Bordetella pertussis ilvB (Acetolactate synthase large subunit)

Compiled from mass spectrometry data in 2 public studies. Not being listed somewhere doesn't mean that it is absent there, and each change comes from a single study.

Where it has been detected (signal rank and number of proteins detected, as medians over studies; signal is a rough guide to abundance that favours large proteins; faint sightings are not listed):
* cultured cells; no. 830 of 1500 (1 study)

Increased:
* Bordetella pertussis Tohama I cultured in Steiner-Scholte medium | iron-depleted vs iron-replete medium, wild type | quantified only in WT iron-depleted (n=4)

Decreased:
* Bordetella pertussis Tohama I cultured in Steiner-Scholte medium | hfq deletion vs wild type, both in iron-depleted medium | quantified only in WT iron-depleted (n=4)